Title: PP_3768 Shikimate 5-dehydrogenase/quinate 5-dehydrogenase family protein in Pseudomonas putida [Q88GF6]

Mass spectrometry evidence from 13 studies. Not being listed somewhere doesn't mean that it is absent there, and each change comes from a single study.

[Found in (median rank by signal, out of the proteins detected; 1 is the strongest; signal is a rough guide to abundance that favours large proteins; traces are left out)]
- cultured cells [#820 of 2000 (13 studies, middle half 690 to 1000)]

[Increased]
- evolved strain LSM1 vs parental strain JE3692, both in glucose minimal medium [cells of engineered Pseudomonas putida KT2440 strains]: 1.7x (n=4)

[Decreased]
- p-coumarate added to D-alanine and L-malate vs D-alanine and L-malate alone [engineered Pseudomonas putida KT2440 strain grown in M9 minimal medium]: 1.9x (n=3)
- isoprenol vs no isoprenol [Pseudomonas putida KT2440 strain HGL0638 cultured in M9 glucose medium]: 1.5x (n=3)
- acetate vs glucose as carbon source [Pseudomonas putida KT2440 wild-type strain cultures]: 4x (n=3)
- acetate vs glucose as sole carbon source [rhamnolipid-producing Pseudomonas putida JAG1 (KT2440 derivative) cells grown in M9 mineral medium]: 2.8x (n=5)